== HLTF, Helicase-like transcription factor in Bos taurus ==

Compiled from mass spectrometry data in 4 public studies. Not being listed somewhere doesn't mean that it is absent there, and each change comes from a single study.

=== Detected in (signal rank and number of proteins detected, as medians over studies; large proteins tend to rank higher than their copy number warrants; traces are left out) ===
* MDBK cells	rank 1700 of 3100 (1 study)
* MDBK cells (Bos taurus with Caprine alphaherpesvirus 1)	rank 1900 of 3100 (1 study)
* granulosa cells	rank 2400 of 4100 (1 study)
* testis	rank 3000 of 4400 (1 study)

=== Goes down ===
* primary bovine myoblast lines derived from skeletal muscle and expanded in culture; conventional differentiation medium vs undifferentiated myoblasts in myoblast medium: 1.6x (n=2)